Title: VCPIP1 Valosin containing protein interacting protein 1 in Chlorocebus sabaeus

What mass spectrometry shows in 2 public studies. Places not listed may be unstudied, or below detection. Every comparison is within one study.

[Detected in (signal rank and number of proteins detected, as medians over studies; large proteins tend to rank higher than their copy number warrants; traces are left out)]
COS-7 cells — no. 3500 of 7900 (1 study)
Vero E6 cells (Chlorocebus sabaeus with Severe acute respiratory syndrome coronavirus 2) — no. 3600 of 6100 (1 study)
Vero E6 cells — no. 3800 of 6100 (1 study)